DGDG 18:2_18:3

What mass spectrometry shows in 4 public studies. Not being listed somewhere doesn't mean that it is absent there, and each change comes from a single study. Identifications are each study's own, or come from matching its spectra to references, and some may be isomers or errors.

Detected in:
aerial parts (Arabidopsis thaliana): 1 study
shoot (Arabidopsis thaliana): 1 study
fruit (Fragaria x ananassa): 1 study
stool (Homo sapiens): 1 study
fruit (Malus domestica): 1 study
feces (Mus musculus): 1 study
leaf (Ocimum basilicum): 1 study
aerial parts (Oryza sativa): 1 study
aerial parts (Solanum melongena): 1 study

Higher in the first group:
heat stress (38 °C, 1 day) vs control (22 °C) — upper-ground parts of 17-day-old Arabidopsis thaliana Col-0 plants grown on agar plates — 2.1× (n=3)